**rplD, Large ribosomal subunit protein uL4, Escherichia coli**

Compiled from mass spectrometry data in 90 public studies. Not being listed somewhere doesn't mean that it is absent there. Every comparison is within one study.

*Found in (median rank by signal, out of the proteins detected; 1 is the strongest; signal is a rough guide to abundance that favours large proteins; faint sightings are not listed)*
  cultured cells (Escherichia coli with Escherichia phage hildybeyeler); rank 28 of 2400 (1 study)
  cultured cells (Escherichia coli with Escherichia virus T7); rank 31 of 2700 (1 study)
  adhered cells; rank 21 of 1000 (1 study)
  cultured cells (Escherichia coli with Eggerthella lenta); rank 28 of 1300 (1 study)
  cultured cells (Escherichia coli with Piromyces finnis); rank 56 of 1600 (1 study)
  cultured cells; rank 68 of 1600 (72 studies, middle half 37 to 120)
  biofilm; rank 96 of 2100 (2 studies, 88 to 100)
  SNU-C5 cells (Homo sapiens with Escherichia coli); rank 3600 of 9100 (1 study)

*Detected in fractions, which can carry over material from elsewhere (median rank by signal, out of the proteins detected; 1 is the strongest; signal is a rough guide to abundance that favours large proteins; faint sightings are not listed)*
  cultured cells, OOPS interphase; rank 3 of 1100 (1 study)
  cultured cells, 50S ribosomal particles; rank 5 of 860 (1 study)
  cultured cells, 40S particles; rank 6 of 1000 (1 study)
  cultured cells, ribosomes; rank 6 of 460 (2 studies, 5 to 6)
  cultured cells, protein aggregates; rank 21 of 2400 (1 study)
  cultured cells, 50S ribosomal subunits; rank 12 of 560 (1 study)
  cultured cells, insoluble fraction; rank 34 of 1500 (4 studies, 26 to 50)
  cultured cells, soluble high molecular weight fraction; rank 50 of 1800 (1 study)
  cultured cells, soluble fraction; rank 64 of 2100 (1 study)
  cultured cells, Tris/SDS-soluble fraction; rank 50 of 650 (1 study)
  cultured cells, membranes; rank 88 of 1600 (2 studies, 63 to 110)
  cultured cells, membrane vesicles, gradient fraction 11; rank 100 of 1900 (1 study)
  cultured cells, 30S ribosomal particles; rank 77 of 1000 (1 study)
  cultured cells, membrane vesicles, gradient fraction 8; rank 110 of 2000 (1 study)
  cultured cells, membrane vesicles, gradient fraction 10; rank 82 of 1100 (1 study)
  cultured cells, membrane vesicles; rank 98 of 1500 (1 study)
  cultured cells, membrane vesicles, gradient fraction 7; rank 120 of 2000 (1 study)
  cultured cells, membrane vesicles, gradient fraction 6; rank 140 of 2000 (1 study)
  cultured cells, membrane vesicles, gradient fraction 5; rank 150 of 2000 (1 study)
  cultured cells, membrane vesicles, gradient fraction 4; rank 160 of 2000 (1 study)
  cultured cells, extracellular vesicles; rank 96 of 660 (2 studies, 69 to 120)
  cultured cells, membrane vesicles, gradient fraction 3; rank 180 of 1600 (1 study)
  cultured cells, inclusion bodies; rank 170 of 1100 (1 study)
  colony biofilm, outer membrane and extracellular matrix; rank 130 of 610 (1 study)
  cultured cells, Tris-soluble fraction; rank 150 of 830 (1 study)
  cultured cells, Tris/Triton X-100-soluble fraction; rank 220 of 820 (1 study)

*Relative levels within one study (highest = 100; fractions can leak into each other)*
  fractions of cultured cells: Tris/SDS-soluble fraction 100, Tris-soluble fraction 25, Tris/Triton X-100-soluble fraction 24

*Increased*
  human SNU-C5 colorectal cancer cells; EPEC-0 infection (2 h) vs uninfected: 23x (n=2)
  human SNU-C5 colorectal cancer cells; EPEC-1 infection (2 h) vs uninfected: 130x (n=2)
  human SNU-C5 colorectal cancer cells; EPEC-2 infection (2 h) vs uninfected: 100x (n=2)
  human SNU-C5 colorectal cancer cells; EPEC-1 TirAA infection (2 h) vs uninfected: 150x (n=2)

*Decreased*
  20S particles from sucrose gradients of Escherichia coli K-12 cells vs 30S ribosomal particles from sucrose gradients of Escherichia coli K-12 cells; 20S particles vs 30S particles, both in rneΔMTS strain: 6.7x (n=3)
  40S particles from sucrose gradients of Escherichia coli K-12 cells vs 50S ribosomal particles from sucrose gradients of Escherichia coli K-12 cells; 40S particles vs 50S particles, both in rneΔMTS strain: 2x (n=4)
  OOPS interphase (protein-RNA adducts) from UV-cross-linked Escherichia coli K-12 DH5α cells grown in M9LB medium; early stationary phase vs exponential phase: 1.3x (n=3)
  OOPS interphase (protein-RNA adducts) from UV-cross-linked Escherichia coli cells; RNase digestion vs no RNase: 2.3x (n=4)
  engineered formatotrophic Escherichia coli K4 strains carrying the mevalonate pathway plasmid; K4M* strain vs K4e parental strain, during mevalonate production: 1.5x (n=4)
  engineered formatotrophic Escherichia coli K4 strains; K4M* strain vs K4e parental strain: 1.7x (n=3)
  engineered formatotrophic Escherichia coli K4 strains; evolved K4Me2 vs K4e parental strain: 1.7x (n=3)
  Escherichia coli cells grown in M9 minimal medium; strain LY177 vs strain BW25113, both in glucose: 1.8x (n=3)
  soluble fraction of E. coli delta metC cells grown in minimal medium to stationary phase; Resc4 expression vs natural metC expression: 1.9x (n=3)

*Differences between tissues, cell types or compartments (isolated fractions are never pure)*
  Escherichia coli K-12 MG1655 cells grown in LB to early stationary phase; Tris/SDS-soluble fraction vs Tris-soluble fraction: 4.1x higher (n=3)
  Escherichia coli cultured cells; outer membrane vesicles vs parent whole bacteria: 2.5x higher (n=3)